== Protein content of untreated human GNS166 glioblastoma stem cells [1-220 of 7041] ==

GNS166 is a patient-derived glioblastoma neural stem cell line grown as adherent cultures on laminin in serum-free medium with EGF and FGF2. Glioma stem cells are thought to drive therapy resistance and recurrence in glioblastoma. These untreated cells served as controls in a study of new multitarget anticancer compounds.

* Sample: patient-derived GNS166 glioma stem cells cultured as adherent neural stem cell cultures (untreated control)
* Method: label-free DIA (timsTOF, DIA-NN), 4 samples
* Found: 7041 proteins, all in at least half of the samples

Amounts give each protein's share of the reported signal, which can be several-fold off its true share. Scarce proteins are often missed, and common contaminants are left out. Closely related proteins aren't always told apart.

* H4C1 – Histone H4 [P62805]	7500 ppm
* H3C1/H3-3A/H3-4/… – Histone H3.1 [P68431]	7300 ppm
* H2AC21 – Histone H2A type 2-B [Q8IUE6]	7100 ppm
* TUBA1C – Tubulin alpha-1C chain [Q9BQE3]	6300 ppm
* TUBB4A – Tubulin beta-4A chain [P04350]	5600 ppm
* H2AZ1/H2AZ2 – Histone H2A.Z [P0C0S5]	5600 ppm
* FLNA – Filamin-A [P21333]	5400 ppm
* ACTB/ACTG1 – Actin, cytoplasmic 1 [P60709]	5200 ppm
* VIM – Vimentin [P08670]	4700 ppm
* SLC25A5 – ADP/ATP translocase 2 [P05141]	4500 ppm
* EEF1A1/EEF1A1P5 – Elongation factor 1-alpha 1 [P68104]	4500 ppm
* RPL32 – Large ribosomal subunit protein eL32 [P62910]	4500 ppm
* EEF1A2 – Elongation factor 1-alpha 2 [Q05639]	4400 ppm
* RPS27A – Ubiquitin-ribosomal protein eS31 fusion protein [P62979]	4200 ppm
* GAPDH – Glyceraldehyde-3-phosphate dehydrogenase [P04406]	4100 ppm
* H1-4 – Histone H1.4 [P10412]	4000 ppm
* LDHB – L-lactate dehydrogenase B chain [P07195]	4000 ppm
* RPS9 – Small ribosomal subunit protein uS4 [P46781]	3700 ppm
* LDHA – L-lactate dehydrogenase A chain [P00338]	3600 ppm
* RPL3 – Large ribosomal subunit protein uL3 [P39023]	3500 ppm
* EZR – Ezrin [P15311]	3400 ppm
* TKT – Transketolase [P29401]	3300 ppm
* ACTN4 – Alpha-actinin-4 [O43707]	3300 ppm
* HSPA8 – Heat shock cognate 71 kDa protein [P11142]	3200 ppm
* PKM – Pyruvate kinase PKM [P14618]	3200 ppm
* RPS3A – Small ribosomal subunit protein eS1 [P61247]	3200 ppm
* HSP90AA1 – Heat shock protein HSP 90-alpha [P07900]	3200 ppm
* PYGB – Glycogen phosphorylase, brain form [P11216]	3100 ppm
* TUBB – Tubulin beta chain [P07437]	3100 ppm
* LAMP2 – Lysosome-associated membrane glycoprotein 2 [P13473]	3100 ppm
* PPIA – Peptidyl-prolyl cis-trans isomerase A [P62937]	3000 ppm
* ANXA1 – Annexin A1 [P04083]	3000 ppm
* ANXA2 – Annexin A2 [P07355]	3000 ppm
* RPS18 – Small ribosomal subunit protein uS13 [P62269]	2900 ppm
* H2BC12/H2BC12L/H2BC5/… – Histone H2B type 1-K [O60814]	2900 ppm
* RPS16 – Small ribosomal subunit protein uS9 [P62249]	2900 ppm
* TUBA4A – Tubulin alpha-4A chain [P68366]	2800 ppm
* HNRNPA1 – Heterogeneous nuclear ribonucleoprotein A1 [P09651]	2800 ppm
* TAGLN2 – Transgelin-2 [P37802]	2800 ppm
* EEF1G – Elongation factor 1-gamma [P26641]	2700 ppm
* ALDOA – Fructose-bisphosphate aldolase A [P04075]	2700 ppm
* RPS11 – Small ribosomal subunit protein uS17 [P62280]	2700 ppm
* RPS7 – Small ribosomal subunit protein eS7 [P62081]	2600 ppm
* ENO1 – Alpha-enolase [P06733]	2600 ppm
* TUBB3 – Tubulin beta-3 chain [Q13509]	2400 ppm
* DDX17 – Probable ATP-dependent RNA helicase DDX17 [Q92841]	2400 ppm
* SLC25A3 – Solute carrier family 25 member 3 [Q00325]	2400 ppm
* HNRNPA2B1 – Heterogeneous nuclear ribonucleoproteins A2/B1 [P22626]	2400 ppm
* PRDX6 – Peroxiredoxin-6 [P30041]	2400 ppm
* HNRNPC – Heterogeneous nuclear ribonucleoproteins C1/C2 [P07910]	2400 ppm
* RAN – GTP-binding nuclear protein Ran [P62826]	2300 ppm
* RPL7A – Large ribosomal subunit protein eL8 [P62424]	2300 ppm
* HNRNPK – Heterogeneous nuclear ribonucleoprotein K [P61978]	2200 ppm
* HSP90AB1 – Heat shock protein HSP 90-beta [P08238]	2200 ppm
* ANXA5 – Annexin A5 [P08758]	2100 ppm
* MIF – Macrophage migration inhibitory factor [P14174]	2100 ppm
* FASN – Fatty acid synthase [P49327]	2100 ppm
* H2BC26 – Histone H2B type 3-B [Q8N257]	2000 ppm
* CKB – Creatine kinase B-type [P12277]	2000 ppm
* NME2 – Nucleoside diphosphate kinase B [P22392]	2000 ppm
* CLTC – Clathrin heavy chain 1 [Q00610]	2000 ppm
* CD44 – CD44 antigen [P16070]	2000 ppm
* RPS14 – Small ribosomal subunit protein uS11 [P62263]	2000 ppm
* RPL4 – Large ribosomal subunit protein uL4 [P36578]	2000 ppm
* RPL21 – Large ribosomal subunit protein eL21 [P46778]	1900 ppm
* ATP5F1B – ATP synthase F(1) complex subunit beta, mitochondrial [P06576]	1900 ppm
* UCHL1 – Ubiquitin carboxyl-terminal hydrolase isozyme L1 [P09936]	1900 ppm
* AHNAK – Neuroblast differentiation-associated protein AHNAK [Q09666]	1900 ppm
* RPL7 – Large ribosomal subunit protein uL30 [P18124]	1900 ppm
* THY1 – Thy-1 membrane glycoprotein [P04216]	1800 ppm
* P4HB – Protein disulfide-isomerase [P07237]	1800 ppm
* EEF2 – Elongation factor 2 [P13639]	1800 ppm
* VCP – Transitional endoplasmic reticulum ATPase [P55072]	1800 ppm
* HNRNPU – Heterogeneous nuclear ribonucleoprotein U [Q00839]	1800 ppm
* RPN1 – Dolichyl-diphosphooligosaccharide--protein glycosyltransferase subunit 1 [P04843]	1800 ppm
* G6PD – Glucose-6-phosphate 1-dehydrogenase [P11413]	1800 ppm
* RPL14 – Large ribosomal subunit protein eL14 [P50914]	1700 ppm
* HSP90B1 – Endoplasmin [P14625]	1700 ppm
* PPP2R1A – Serine/threonine-protein phosphatase 2A 65 kDa regulatory subunit A alpha isoform [P30153]	1600 ppm
* TPM4 – Tropomyosin alpha-4 chain [P67936]	1600 ppm
* RPL18 – Large ribosomal subunit protein eL18 [Q07020]	1600 ppm
* SLC2A1 – Solute carrier family 2, facilitated glucose transporter member 1 [P11166]	1600 ppm
* S100A6 – Protein S100-A6 [P06703]	1600 ppm
* LRRC59 – Leucine-rich repeat-containing protein 59 [Q96AG4]	1600 ppm
* CYCS – Cytochrome c [P99999]	1600 ppm
* LMNA – Prelamin-A/C [P02545]	1500 ppm
* TRAP1 – Heat shock protein 75 kDa, mitochondrial [Q12931]	1500 ppm
* MDH2 – Malate dehydrogenase, mitochondrial [P40926]	1500 ppm
* RPL8 – Large ribosomal subunit protein uL2 [P62917]	1500 ppm
* CNN3 – Calponin-3 [Q15417]	1500 ppm
* VDAC3 – Non-selective voltage-gated ion channel VDAC3 [Q9Y277]	1500 ppm
* RPL15 – Large ribosomal subunit protein eL15 [P61313]	1500 ppm
* PCBP2 – Poly(rC)-binding protein 2 [Q15366]	1500 ppm
* YWHAE – 14-3-3 protein epsilon [P62258]	1400 ppm
* HNRNPH1 – Heterogeneous nuclear ribonucleoprotein H [P31943]	1400 ppm
* HNRNPD – Heterogeneous nuclear ribonucleoprotein D0 [Q14103]	1400 ppm
* FSCN1 – Fascin [Q16658]	1400 ppm
* SYNCRIP – Heterogeneous nuclear ribonucleoprotein Q [O60506]	1400 ppm
* RPL22 – Large ribosomal subunit protein eL22 [P35268]	1400 ppm
* PABPC1 – Polyadenylate-binding protein 1 [P11940]	1400 ppm
* RPL23A – Large ribosomal subunit protein uL23 [P62750]	1400 ppm
* ACTA1 – Actin, alpha skeletal muscle [P68133]	1400 ppm
* RPS3 – Small ribosomal subunit protein uS3 [P23396]	1400 ppm
* AHCY – Adenosylhomocysteinase [P23526]	1400 ppm
* FUS – RNA-binding protein FUS [P35637]	1400 ppm
* RPS4X – Small ribosomal subunit protein eS4, X isoform [P62701]	1400 ppm
* CCT3 – T-complex protein 1 subunit gamma [P49368]	1400 ppm
* RPS23 – Small ribosomal subunit protein uS12 [P62266]	1400 ppm
* RPL13 – Large ribosomal subunit protein eL13 [P26373]	1400 ppm
* PSMD6 – 26S proteasome non-ATPase regulatory subunit 6 [Q15008]	1400 ppm
* XRCC5 – X-ray repair cross-complementing protein 5 [P13010]	1300 ppm
* NAP1L1 – Nucleosome assembly protein 1-like 1 [P55209]	1300 ppm
* CAP1 – Adenylyl cyclase-associated protein 1 [Q01518]	1300 ppm
* CTSD – Cathepsin D [P07339]	1300 ppm
* RPS19 – Small ribosomal subunit protein eS19 [P39019]	1300 ppm
* RPS17 – Small ribosomal subunit protein eS17 [P08708]	1300 ppm
* HNRNPM – Heterogeneous nuclear ribonucleoprotein M [P52272]	1300 ppm
* HSPA5 – Endoplasmic reticulum chaperone BiP [P11021]	1300 ppm
* UBA1 – Ubiquitin-like modifier-activating enzyme 1 [P22314]	1300 ppm
* RPL18A – Large ribosomal subunit protein eL20 [Q02543]	1300 ppm
* CFL1 – Cofilin-1 [P23528]	1200 ppm
* PIAS4 – E3 SUMO-protein ligase PIAS4 [Q8N2W9]	1200 ppm
* MYL6 – Myosin light polypeptide 6 [P60660]	1200 ppm
* RPS29 – Small ribosomal subunit protein uS14 [P62273]	1200 ppm
* TPI1 – Triosephosphate isomerase [P60174]	1200 ppm
* ADAM9 – Disintegrin and metalloproteinase domain-containing protein 9 [Q13443]	1200 ppm
* VDAC2 – Non-selective voltage-gated ion channel VDAC2 [P45880]	1200 ppm
* RAB14 – Ras-related protein Rab-14 [P61106]	1200 ppm
* STIP1 – Stress-induced-phosphoprotein 1 [P31948]	1200 ppm
* RPL23 – Large ribosomal subunit protein uL14 [P62829]	1200 ppm
* ATP5PB – ATP synthase peripheral stalk subunit b, mitochondrial [P24539]	1200 ppm
* ATP5F1C – ATP synthase F(1) complex subunit gamma, mitochondrial [P36542]	1100 ppm
* HSPA1A/HSPA1B – Heat shock 70 kDa protein 1A [P0DMV8]	1100 ppm
* MYH9 – Myosin-9 [P35579]	1100 ppm
* RPL11 – Large ribosomal subunit protein uL5 [P62913]	1100 ppm
* PRDX1 – Peroxiredoxin-1 [Q06830]	1100 ppm
* YWHAQ – 14-3-3 protein theta [P27348]	1100 ppm
* RPLP0 – Large ribosomal subunit protein uL10 [P05388]	1100 ppm
* CYB5B – Cytochrome b5 type B [O43169]	1100 ppm
* MAP4 – Microtubule-associated protein 4 [P27816]	1100 ppm
* PEBP1 – Phosphatidylethanolamine-binding protein 1 [P30086]	1100 ppm
* CLIC1 – Chloride intracellular channel protein 1 [O00299]	1100 ppm
* RPS15A – Small ribosomal subunit protein uS8 [P62244]	1100 ppm
* DDOST – Dolichyl-diphosphooligosaccharide--protein glycosyltransferase 48 kDa subunit [P39656]	1100 ppm
* CAPZA1 – F-actin-capping protein subunit alpha-1 [P52907]	1100 ppm
* TMPO – Lamina-associated polypeptide 2, isoform alpha [P42166]	1100 ppm
* ANP32B – Acidic leucine-rich nuclear phosphoprotein 32 family member B [Q92688]	1100 ppm
* MATR3 – Matrin-3 [P43243]	1100 ppm
* HP1BP3 – Heterochromatin protein 1-binding protein 3 [Q5SSJ5]	1100 ppm
* U2AF2 – Splicing factor U2AF 65 kDa subunit [P26368]	1100 ppm
* ARF4 – ADP-ribosylation factor 4 [P18085]	1100 ppm
* HSPA9 – Stress-70 protein, mitochondrial [P38646]	1100 ppm
* PGK1 – Phosphoglycerate kinase 1 [P00558]	1100 ppm
* RPL10 – Large ribosomal subunit protein uL16 [P27635]	1100 ppm
* TECR – Very-long-chain enoyl-CoA reductase [Q9NZ01]	1100 ppm
* TALDO1 – Transaldolase [P37837]	1100 ppm
* GDI2 – Rab GDP dissociation inhibitor beta [P50395]	1000 ppm
* CD70 – CD70 antigen [P32970]	1000 ppm
* PRKDC – DNA-dependent protein kinase catalytic subunit [P78527]	1000 ppm
* SNRPD3 – Small nuclear ribonucleoprotein Sm D3 [P62318]	1000 ppm
* PPP1CA – Serine/threonine-protein phosphatase PP1-alpha catalytic subunit [P62136]	1000 ppm
* RPS5 – Small ribosomal subunit protein uS7 [P46782]	1000 ppm
* COPG1 – Coatomer subunit gamma-1 [Q9Y678]	1000 ppm
* CS – Citrate synthase, mitochondrial [O75390]	1000 ppm
* RACK1 – Small ribosomal subunit protein RACK1 [P63244]	1000 ppm
* SLC25A6 – ADP/ATP translocase 3 [P12236]	1000 ppm
* CORO1C – Coronin-1C [Q9ULV4]	1000 ppm
* EIF4A1 – Eukaryotic initiation factor 4A-I [P60842]	1000 ppm
* RPL13A – Large ribosomal subunit protein uL13 [P40429]	1000 ppm
* PTBP1 – Polypyrimidine tract-binding protein 1 [P26599]	1000 ppm
* GSTP1 – Glutathione S-transferase P [P09211]	1000 ppm
* PGD – 6-phosphogluconate dehydrogenase, decarboxylating [P52209]	1000 ppm
* ILF3 – Interleukin enhancer-binding factor 3 [Q12906]	990 ppm
* GLO1 – Lactoylglutathione lyase [Q04760]	990 ppm
* ATP5F1A – ATP synthase F(1) complex subunit alpha, mitochondrial [P25705]	990 ppm
* YWHAZ – 14-3-3 protein zeta/delta [P63104]	980 ppm
* MDH1 – Malate dehydrogenase, cytoplasmic [P40925]	980 ppm
* RAC1 – Ras-related C3 botulinum toxin substrate 1 [P63000]	970 ppm
* RPL12 – Large ribosomal subunit protein uL11 [P30050]	960 ppm
* RPL36 – Large ribosomal subunit protein eL36 [Q9Y3U8]	950 ppm
* GPI – Glucose-6-phosphate isomerase [P06744]	950 ppm
* CCT8 – T-complex protein 1 subunit theta [P50990]	950 ppm
* PDIA3 – Protein disulfide-isomerase A3 [P30101]	940 ppm
* HSPD1 – 60 kDa heat shock protein, mitochondrial [P10809]	940 ppm
* GNB2 – Guanine nucleotide-binding protein G(I)/G(S)/G(T) subunit beta-2 [P62879]	920 ppm
* XRCC6 – X-ray repair cross-complementing protein 6 [P12956]	920 ppm
* HNRNPDL – Heterogeneous nuclear ribonucleoprotein D-like [O14979]	920 ppm
* DHCR24 – Delta(24)-sterol reductase [Q15392]	910 ppm
* RPL27A – Large ribosomal subunit protein uL15 [P46776]	900 ppm
* PCBP1 – Poly(rC)-binding protein 1 [Q15365]	900 ppm
* SLC25A4 – ADP/ATP translocase 1 [P12235]	900 ppm
* RPL6 – Large ribosomal subunit protein eL6 [Q02878]	900 ppm
* G3BP1 – Ras GTPase-activating protein-binding protein 1 [Q13283]	890 ppm
* RPL26 – Large ribosomal subunit protein uL24 [P61254]	890 ppm
* SAR1B – Small COPII coat GTPase SAR1B [Q9Y6B6]	880 ppm
* RPS8 – Small ribosomal subunit protein eS8 [P62241]	880 ppm
* CPNE3 – Copine-3 [O75131]	880 ppm
* PFN1 – Profilin-1 [P07737]	870 ppm
* MCM3 – DNA replication licensing factor MCM3 [P25205]	870 ppm
* IQGAP1 – Ras GTPase-activating-like protein IQGAP1 [P46940]	870 ppm
* RBMX – RNA-binding motif protein, X chromosome [P38159]	860 ppm
* RPL17 – Large ribosomal subunit protein uL22 [P18621]	860 ppm
* YWHAB – 14-3-3 protein beta/alpha [P31946]	860 ppm
* RPS24 – Small ribosomal subunit protein eS24 [P62847]	860 ppm
* RPL31 – Large ribosomal subunit protein eL31 [P62899]	860 ppm
* RPL30 – Large ribosomal subunit protein eL30 [P62888]	850 ppm
* PAFAH1B2 – Platelet-activating factor acetylhydrolase IB subunit alpha2 [P68402]	850 ppm
* SUPT16H – FACT complex subunit SPT16 [Q9Y5B9]	840 ppm
* FDFT1 – Squalene synthase [P37268]	840 ppm
* YBX1 – Y-box-binding protein 1 [P67809]	840 ppm
* NONO – Non-POU domain-containing octamer-binding protein [Q15233]	840 ppm
* VDAC1 – Non-selective voltage-gated ion channel VDAC1 [P21796]	830 ppm
* ACLY – ATP-citrate synthase [P53396]	810 ppm
* PSIP1 – PC4 and SFRS1-interacting protein [O75475]	810 ppm
* GANAB – Neutral alpha-glucosidase AB [Q14697]	800 ppm
* RPSA – Small ribosomal subunit protein uS2 [P08865]	800 ppm
* DHX9 – ATP-dependent RNA helicase A [Q08211]	790 ppm
* DDX39B – Spliceosome RNA helicase DDX39B [Q13838]	790 ppm
* PLEC – Plectin [Q15149]	790 ppm
* VAT1 – Synaptic vesicle membrane protein VAT-1 homolog [Q99536]	790 ppm

Histones, tubulins, actin and vimentin lead the list, followed by translation factors, ribosomal proteins and glycolytic enzymes such as GAPDH, LDHA, LDHB and PKM. Neural-type proteins such as the neuronal tubulin TUBB3 and the brain form of glycogen phosphorylase (PYGB) rank among the abundant proteins, in keeping with a neural stem-like tumour cell.